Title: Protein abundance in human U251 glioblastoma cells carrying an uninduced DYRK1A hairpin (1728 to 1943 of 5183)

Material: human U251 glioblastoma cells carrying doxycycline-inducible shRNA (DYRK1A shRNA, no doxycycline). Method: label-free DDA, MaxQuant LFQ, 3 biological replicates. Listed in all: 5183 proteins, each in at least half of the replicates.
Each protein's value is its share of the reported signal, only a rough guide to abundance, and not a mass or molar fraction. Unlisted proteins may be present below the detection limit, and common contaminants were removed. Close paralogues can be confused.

Neutral amino acid transporter B(0) (SLC1A5) [Q15758]: 74 ppm; Ubiquitin-like protein ISG15 (ISG15) [P05161]: 74 ppm; DCC-interacting protein 13-alpha (APPL1) [Q9UKG1]: 74 ppm; Rab3 GTPase-activating protein non-catalytic subunit (RAB3GAP2) [Q9H2M9]: 74 ppm; E3 ubiquitin-protein ligase MYCBP2 (MYCBP2) [O75592]: 74 ppm; Inosine-5'-monophosphate dehydrogenase 1 (IMPDH1) [P20839]: 74 ppm; 2-hydroxyacyl-CoA lyase 2 (ILVBL) [A1L0T0]: 73 ppm; U2 snRNP-associated SURP motif-containing protein (U2SURP) [O15042]: 73 ppm; IST1 homolog (IST1) [P53990]: 73 ppm; Ubiquilin-2 (UBQLN2) [Q9UHD9]: 73 ppm; Cytochrome c oxidase assembly protein COX20, mitochondrial (COX20) [Q5RI15]: 73 ppm; L-xylulose reductase (DCXR) [Q7Z4W1]: 73 ppm; Acireductone dioxygenase (ADI1) [Q9BV57]: 73 ppm.
Aldehyde dehydrogenase family 3 member A2 (ALDH3A2) [P51648]: 73 ppm; Tyrosine-protein phosphatase non-receptor type substrate 1 (SIRPA/SIRPB1) [P78324]: 73 ppm; Kinesin-like protein KIFC1 (KIFC1) [Q9BW19]: 72 ppm; Protein VAC14 homolog (VAC14) [Q08AM6]: 72 ppm; Transmembrane protein 33 (TMEM33) [P57088]: 72 ppm; Tyrosine-protein kinase Yes (YES1) [P07947]: 72 ppm; Coiled-coil and C2 domain-containing protein 1A (CC2D1A) [Q6P1N0]: 72 ppm; Cell adhesion molecule 1 (CADM1) [Q9BY67]: 72 ppm; Glutathione S-transferase LANCL1 (LANCL1) [O43813]: 72 ppm; Ras-related protein Rab-13 (RAB13) [P51153]: 72 ppm; Rab3 GTPase-activating protein catalytic subunit (RAB3GAP1) [Q15042]: 72 ppm; Proline-, glutamic acid- and leucine-rich protein 1 (PELP1) [Q8IZL8]: 72 ppm; Bifunctional coenzyme A synthase (COASY) [Q13057]: 72 ppm.
Putative phospholipase B-like 2 (PLBD2) [Q8NHP8]: 72 ppm; Tapasin (TAPBP) [O15533]: 72 ppm; SPATS2-like protein (SPATS2L) [Q9NUQ6]: 72 ppm; Neural cell adhesion molecule 1 (NCAM1) [P13591]: 72 ppm; Acyl-coenzyme A thioesterase 9, mitochondrial (ACOT9) [Q9Y305]: 72 ppm; Nuclear pore complex protein Nup88 (NUP88) [Q99567]: 72 ppm; Serine/threonine-protein kinase 26 (STK26) [Q9P289]: 72 ppm; Nuclear receptor coactivator 7 (NCOA7) [Q8NI08]: 71 ppm; CUGBP Elav-like family member 1 (CELF1) [Q92879]: 71 ppm; ATPase family gene 2 protein homolog A (AFG2A) [Q8NB90]: 71 ppm; Succinate dehydrogenase [ubiquinone] iron-sulfur subunit, mitochondrial (SDHB) [P21912]: 71 ppm; Endoribonuclease LACTB2 (LACTB2) [Q53H82]: 71 ppm; 26S proteasome non-ATPase regulatory subunit 9 (PSMD9) [O00233]: 71 ppm.
Proteolipid protein 2 (PLP2) [Q04941]: 71 ppm; COP9 signalosome complex subunit 7b (COPS7B) [Q9H9Q2]: 71 ppm; GPI-anchor transamidase component PIGT (PIGT) [Q969N2]: 71 ppm; Collagen alpha-2(VI) chain (COL6A2) [P12110]: 71 ppm; NHL repeat-containing protein 2 (NHLRC2) [Q8NBF2]: 70 ppm; THO complex subunit 2 (THOC2) [Q8NI27]: 70 ppm; Ribosome biogenesis protein BRX1 homolog (BRIX1) [Q8TDN6]: 70 ppm; Dipeptidyl peptidase 9 (DPP9) [Q86TI2]: 70 ppm; U4/U6 small nuclear ribonucleoprotein Prp4 (PRPF4) [O43172]: 70 ppm; COP9 signalosome complex subunit 6 (COPS6) [Q7L5N1]: 70 ppm; Reticulon-1 (RTN1) [Q16799]: 70 ppm; DnaJ homolog subfamily C member 3 (DNAJC3) [Q13217]: 70 ppm; 5'-nucleotidase domain-containing protein 3 (NT5DC3) [Q86UY8]: 70 ppm.
Golgi integral membrane protein 4 (GOLIM4) [O00461]: 70 ppm; Sorting nexin-6 (SNX6) [Q9UNH7]: 70 ppm; Serine/threonine-protein phosphatase 6 catalytic subunit (PPP6C) [O00743]: 70 ppm; Small ribosomal subunit protein mS29 (DAP3) [P51398]: 70 ppm; Mannose-1-phosphate guanylyltransferase catalytic subunit beta (GMPPB) [Q9Y5P6]: 70 ppm; Esterase OVCA2 (OVCA2) [Q8WZ82]: 70 ppm; Nuclear pore complex protein Nup85 (NUP85) [Q9BW27]: 69 ppm; Erbin (ERBIN) [Q96RT1]: 69 ppm; Exosome complex component 10 (EXOSC10) [Q01780]: 69 ppm; Dual E2 ubiquitin-conjugating enzyme/E3 ubiquitin-protein ligase BIRC6 (BIRC6) [Q9NR09]: 69 ppm; ATP synthase F(0) complex subunit k, mitochondrial (ATP5MK) [Q96IX5]: 69 ppm; Ubiquitin carboxyl-terminal hydrolase 39 (USP39) [Q53GS9]: 69 ppm; Zinc finger protein ZPR1 (ZPR1) [O75312]: 69 ppm.
E3 ubiquitin-protein ligase DTX3L (DTX3L) [Q8TDB6]: 69 ppm; Deoxyribonuclease-2-alpha (DNASE2) [O00115]: 69 ppm; Cytochrome c oxidase subunit 7A2, mitochondrial (COX7A2) [P14406]: 69 ppm; Ubiquitin carboxyl-terminal hydrolase isozyme L5 (UCHL5) [Q9Y5K5]: 69 ppm; CD2-associated protein (CD2AP) [Q9Y5K6]: 69 ppm; Persulfide dioxygenase ETHE1, mitochondrial (ETHE1) [O95571]: 69 ppm; Argininosuccinate lyase (ASL) [P04424]: 69 ppm; Sterol-4-alpha-carboxylate 3-dehydrogenase, decarboxylating (NSDHL) [Q15738]: 69 ppm; 1-phosphatidylinositol 4,5-bisphosphate phosphodiesterase beta-3 (PLCB3) [Q01970]: 69 ppm; cAMP-regulated phosphoprotein 19 (ARPP19) [P56211]: 68 ppm; Exocyst complex component 2 (EXOC2) [Q96KP1]: 68 ppm; Endophilin-B2 (SH3GLB2) [Q9NR46]: 68 ppm; Ras-related GTP-binding protein C (RRAGC) [Q9HB90]: 68 ppm.
Schlafen family member 5 (SLFN5) [Q08AF3]: 68 ppm; Adhesion G protein-coupled receptor E5 (ADGRE5) [P48960]: 68 ppm; Aspartyl aminopeptidase (DNPEP) [Q9ULA0]: 68 ppm; Small nuclear ribonucleoprotein F (SNRPF) [P62306]: 68 ppm; Afadin (AFDN) [P55196]: 68 ppm; Arfaptin-1 (ARFIP1) [P53367]: 68 ppm; Protein PBDC1 (PBDC1) [Q9BVG4]: 68 ppm; Phosphatidylinositol 4-kinase type 2-alpha (PI4K2A) [Q9BTU6]: 68 ppm; Alpha-mannosidase 2 (MAN2A1) [Q16706]: 68 ppm; V-type proton ATPase subunit G 1 (ATP6V1G1) [O75348]: 67 ppm; Methylcrotonoyl-CoA carboxylase subunit alpha, mitochondrial (MCCC1) [Q96RQ3]: 67 ppm; E3 ubiquitin-protein ligase TRIM47 (TRIM47) [Q96LD4]: 67 ppm; Histone-arginine methyltransferase CARM1 (CARM1) [Q86X55]: 67 ppm.
Transcription factor A, mitochondrial (TFAM) [Q00059]: 67 ppm; Rho-related GTP-binding protein RhoG (RHOG) [P84095]: 67 ppm; Lethal(2) giant larvae protein homolog 1 (LLGL1) [Q15334]: 67 ppm; Pleiotropic regulator 1 (PLRG1) [O43660]: 67 ppm; Muscleblind-like protein 1 (MBNL1) [Q9NR56]: 67 ppm; Erlin-1 (ERLIN1) [O75477]: 67 ppm; Rab GTPase-activating protein 1 (RABGAP1) [Q9Y3P9]: 67 ppm; Ran-binding protein 3 (RANBP3) [Q9H6Z4]: 66 ppm; Importin subunit alpha-4 (KPNA3) [O00505]: 66 ppm; Ketosamine-3-kinase (FN3KRP) [Q9HA64]: 66 ppm; Tetratricopeptide repeat protein 19, mitochondrial (TTC19) [Q6DKK2]: 66 ppm; Mothers against decapentaplegic homolog 3 (SMAD3) [P84022]: 66 ppm; Glia maturation factor beta (GMFB) [P60983]: 66 ppm.
Guanine nucleotide-binding protein subunit alpha-13 (GNA13) [Q14344]: 66 ppm; Vacuolar protein sorting-associated protein 16 homolog (VPS16) [Q9H269]: 66 ppm; Thioredoxin-related transmembrane protein 2 (TMX2) [Q9Y320]: 66 ppm; Epidermal growth factor receptor substrate 15-like 1 (EPS15L1) [Q9UBC2]: 66 ppm; UBX domain-containing protein 6 (UBXN6) [Q9BZV1]: 66 ppm; 5'-AMP-activated protein kinase catalytic subunit alpha-1 (PRKAA1) [Q13131]: 66 ppm; Interferon-induced transmembrane protein 3 (IFITM3) [Q01628]: 66 ppm; CDGSH iron-sulfur domain-containing protein 3, mitochondrial (CISD3) [P0C7P0]: 66 ppm; Large ribosomal subunit protein uL13m (MRPL13) [Q9BYD1]: 66 ppm; Oxysterol-binding protein-related protein 9 (OSBPL9) [Q96SU4]: 66 ppm; Mini-chromosome maintenance complex-binding protein (MCMBP) [Q9BTE3]: 66 ppm; Mediator of DNA damage checkpoint protein 1 (MDC1) [Q14676]: 65 ppm; Translin-associated protein X (TSNAX) [Q99598]: 65 ppm.
Huntingtin (HTT) [P42858]: 65 ppm; Protein mono-ADP-ribosyltransferase PARP9 (PARP9) [Q8IXQ6]: 65 ppm; Mitochondrial import inner membrane translocase subunit TIM50 (TIMM50) [Q3ZCQ8]: 65 ppm; Solute carrier family 12 member 4 (SLC12A4) [Q9UP95]: 65 ppm; LEM domain-containing protein 2 (LEMD2) [Q8NC56]: 65 ppm; Serine/threonine-protein kinase DCLK1 (DCLK1) [O15075]: 65 ppm; Charged multivesicular body protein 2a (CHMP2A) [O43633]: 65 ppm; Protein SGT1 homolog (SUGT1) [Q9Y2Z0]: 65 ppm; Pyridoxal phosphate homeostasis protein (PLPBP) [O94903]: 65 ppm; E3 ubiquitin-protein ligase TRIP12 (TRIP12) [Q14669]: 65 ppm; Histone H1.10 (H1-10) [Q92522]: 65 ppm; Helicase MOV-10 (MOV10) [Q9HCE1]: 65 ppm; Paxillin (PXN) [P49023]: 65 ppm.
Sorting nexin-9 (SNX9) [Q9Y5X1]: 65 ppm; MOB kinase activator 1A (MOB1A) [Q9H8S9]: 65 ppm; Lipopolysaccharide-responsive and beige-like anchor protein (LRBA) [P50851]: 65 ppm; Tetratricopeptide repeat protein 1 (TTC1) [Q99614]: 65 ppm; GDNF family receptor alpha-1 (GFRA1) [P56159]: 65 ppm; Ribulose-phosphate 3-epimerase (RPE) [Q96AT9]: 65 ppm; Serine/threonine-protein phosphatase 4 regulatory subunit 1 (PPP4R1) [Q8TF05]: 64 ppm; Golgi phosphoprotein 3 (GOLPH3) [Q9H4A6]: 64 ppm; Putative protein-lysine deacylase ABHD14B (ABHD14B) [Q96IU4]: 64 ppm; SWI/SNF-related matrix-associated actin-dependent regulator of chromatin subfamily A member 4 (SMARCA4) [P51532]: 64 ppm; Glutamyl-tRNA(Gln) amidotransferase subunit C, mitochondrial (GATC) [O43716]: 64 ppm; Protein transport protein Sec24D (SEC24D) [O94855]: 64 ppm; Glutamate-rich WD repeat-containing protein 1 (GRWD1) [Q9BQ67]: 64 ppm.
Elongator complex protein 1 (ELP1) [O95163]: 64 ppm; Integrin beta-5 (ITGB5) [P18084]: 64 ppm; Podocalyxin (PODXL) [O00592]: 64 ppm; Centromere/kinetochore protein zw10 homolog (ZW10) [O43264]: 64 ppm; Triple functional domain protein (TRIO) [O75962]: 64 ppm; Mammalian ependymin-related protein 1 (EPDR1) [Q9UM22]: 64 ppm; Focal adhesion kinase 1 (PTK2) [Q05397]: 64 ppm; Endoplasmic reticulum-Golgi intermediate compartment protein 1 (ERGIC1) [Q969X5]: 64 ppm; ATP synthase peripheral stalk subunit F6, mitochondrial (ATP5PF) [P18859]: 64 ppm; NADH dehydrogenase [ubiquinone] 1 alpha subcomplex subunit 9, mitochondrial (NDUFA9) [Q16795]: 64 ppm; OCIA domain-containing protein 1 (OCIAD1) [Q9NX40]: 64 ppm; Endoplasmic reticulum junction formation protein lunapark (LNPK) [Q9C0E8]: 63 ppm; Sepiapterin reductase (SPR) [P35270]: 63 ppm.
MAP kinase-activated protein kinase 2 (MAPKAPK2) [P49137]: 63 ppm; Gamma-soluble NSF attachment protein (NAPG) [Q99747]: 63 ppm; Calmegin (CLGN) [O14967]: 63 ppm; FK506-binding protein 15 (FKBP15) [Q5T1M5]: 63 ppm; sn-1-specific diacylglycerol lipase ABHD11 (ABHD11) [Q8NFV4]: 63 ppm; ATP-dependent clpX-like chaperone, mitochondrial (CLPX) [O76031]: 63 ppm; Proteasomal ubiquitin receptor ADRM1 (ADRM1) [Q16186]: 63 ppm; Very long chain fatty acid elongase 5 (ELOVL5) [Q9NYP7]: 63 ppm; Coiled-coil-helix-coiled-coil-helix domain-containing protein 2 (CHCHD2/CHCHD2P9) [Q9Y6H1]: 63 ppm; Immunoglobulin-binding protein 1 (IGBP1) [P78318]: 63 ppm; Proteasome inhibitor PI31 subunit (PSMF1) [Q5QPM7]: 63 ppm; Pre-mRNA-splicing factor SPF27 (BCAS2) [O75934]: 63 ppm; E3 ubiquitin-protein ligase ARIH1 (ARIH1) [Q9Y4X5]: 63 ppm.
Chaperone Ric-8A (RIC8A) [Q9NPQ8]: 63 ppm; Serine/arginine-rich splicing factor 9 (SRSF9) [Q13242]: 62 ppm; Leucyl-cystinyl aminopeptidase (LNPEP) [Q9UIQ6]: 62 ppm; Actin-related protein 2/3 complex subunit 5-like protein (ARPC5L) [Q9BPX5]: 62 ppm; ADP-ribosylhydrolase ARH3 (ADPRS) [Q9NX46]: 62 ppm; Ribonucleases P/MRP protein subunit POP1 (POP1) [Q99575]: 62 ppm; Selenocysteine-specific elongation factor (EEFSEC) [P57772]: 62 ppm; COP9 signalosome complex subunit 8 (COPS8) [Q99627]: 62 ppm; WD repeat-containing protein 82 (WDR82) [Q6UXN9]: 62 ppm; 3-hydroxyisobutyrate dehydrogenase, mitochondrial (HIBADH) [P31937]: 62 ppm; Polyadenylate-binding protein 2 (PABPN1) [Q86U42]: 62 ppm; Cleavage stimulation factor subunit 1 (CSTF1) [Q05048]: 62 ppm; V-type proton ATPase subunit D (ATP6V1D) [Q9Y5K8]: 62 ppm.
FH1/FH2 domain-containing protein 1 (FHOD1) [Q9Y613]: 62 ppm; Mitochondrial fission 1 protein (FIS1) [Q9Y3D6]: 62 ppm; Synapse-associated protein 1 (SYAP1) [Q96A49]: 62 ppm; Slit homolog 2 protein (SLIT2) [O94813]: 61 ppm; Neuropilin-1 (NRP1) [O14786]: 61 ppm; General transcription factor IIF subunit 2 (GTF2F2) [P13984]: 61 ppm; ATP-dependent RNA helicase DDX18 (DDX18) [Q9NVP1]: 61 ppm; Vacuolar protein sorting-associated protein VTA1 homolog (VTA1) [Q9NP79]: 61 ppm; Merlin (NF2) [P35240]: 61 ppm; Hydroxyacylglutathione hydrolase, mitochondrial (HAGH) [Q16775]: 61 ppm; Translation initiation factor eIF2B subunit alpha (EIF2B1) [Q14232]: 61 ppm; DDRGK domain-containing protein 1 (DDRGK1) [Q96HY6]: 61 ppm; Sorting nexin-7 (SNX7) [Q9UNH6]: 61 ppm.
Pentatricopeptide repeat-containing protein 1, mitochondrial (PTCD1) [O75127]: 61 ppm; Gamma-glutamylcyclotransferase (GGCT) [O75223]: 61 ppm; Cohesin subunit SA-2 (STAG2) [Q8N3U4]: 61 ppm; Probable E3 ubiquitin-protein ligase IRF2BPL (IRF2BPL) [Q9H1B7]: 61 ppm; Nicastrin (NCSTN) [Q92542]: 60 ppm; U4/U6.U5 tri-snRNP-associated protein 1 (SART1) [O43290]: 60 ppm; U6 snRNA-associated Sm-like protein LSm8 (LSM8) [O95777]: 60 ppm; Mitochondrial import receptor subunit TOM34 (TOMM34) [Q15785]: 60 ppm; Calcium-transporting ATPase type 2C member 1 (ATP2C1) [P98194]: 60 ppm; Ribosomal L1 domain-containing protein 1 (RSL1D1) [O76021]: 60 ppm; Phosphatidylinositol 5-phosphate 4-kinase type-2 gamma (PIP4K2C) [Q8TBX8]: 60 ppm; Serine/threonine-protein kinase N2 (PKN2) [Q16513]: 60 ppm; Transportin-2 (TNPO2) [O14787]: 60 ppm.
Guanylate-binding protein 1 (GBP1) [P32455]: 60 ppm; mRNA export factor RAE1 (RAE1) [P78406]: 60 ppm; Phosphomevalonate kinase (PMVK) [Q15126]: 60 ppm; Carbonic anhydrase 9 (CA9) [Q16790]: 60 ppm; Plasma membrane calcium-transporting ATPase 1 (ATP2B1) [P20020]: 60 ppm; Probable cysteine--tRNA ligase, mitochondrial (CARS2) [Q9HA77]: 60 ppm; ER lumen protein-retaining receptor 1 (KDELR1) [P24390]: 60 ppm; Isovaleryl-CoA dehydrogenase, mitochondrial (IVD) [P26440]: 60 ppm.